## Glu-Phe

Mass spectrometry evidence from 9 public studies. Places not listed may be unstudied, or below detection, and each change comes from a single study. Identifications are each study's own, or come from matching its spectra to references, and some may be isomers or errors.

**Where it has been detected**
  blood serum (Homo sapiens): 2 studies
  jejunum lumen (Homo sapiens): 1 study
  intestinal lumen (Homo sapiens): 1 study
  stool (Homo sapiens): 1 study
  urine (Homo sapiens): 1 study
  blood plasma (Mus musculus): 1 study
  feces (Mus musculus): 1 study
  gill (Palaemon serratus): 1 study
  hepatopancreas (Palaemon serratus): 1 study
  nervous gland (Palaemon serratus): 1 study
  gonad (Palaemon serratus): 1 study
  blood plasma (Rattus norvegicus): 1 study
  hippocampus (Rattus norvegicus): 1 study
  gastrocnemius muscle (Rattus norvegicus): 1 study
  heart (Rattus norvegicus): 1 study
  kidney (Rattus norvegicus): 1 study
  lung (Rattus norvegicus): 1 study
  liver (Rattus norvegicus): 1 study
  brown adipose tissue (Rattus norvegicus): 1 study
  white adipose tissue (Rattus norvegicus): 1 study

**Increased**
  male vs female gonads [gonads of adult male Palaemon serratus prawns vs gonads of adult female Palaemon serratus prawns]: 3.9× (n=10)